# Caenorhabditis elegans npp-18 – Nucleoporin SEH1

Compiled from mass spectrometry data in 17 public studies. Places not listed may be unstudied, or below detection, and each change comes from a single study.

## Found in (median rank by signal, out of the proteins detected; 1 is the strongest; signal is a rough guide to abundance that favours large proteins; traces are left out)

young adult — no. 1700 of 4900 (1 study)
L4 larva — no. 1900 of 6000 (1 study)
embryo — no. 1300 of 1900 (1 study)
whole organism — no. 2300 of 5100 (3 studies, 1700 to 2500)
gonad — no. 1600 of 2500 (1 study)
whole animal — no. 2400 of 5000 (3 studies, 1500 to 2700)
whole body — no. 2500 of 5200 (5 studies, 1700 to 3000)
gravid adult — no. 2100 of 3400 (1 study)

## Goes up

soluble fraction of lysate from non-synchronized hsp-17 deletion Caenorhabditis elegans heated at 37 °C; added Sip1 vs no added chaperone: 1.5-fold (n=4)

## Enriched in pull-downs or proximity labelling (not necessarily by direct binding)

TurboID proximity-labelling pull-downs from adult Caenorhabditis elegans; TurboID::NPP-14 pull-down vs TurboID::PIE-1 3'UTR control: 21-fold (n=3)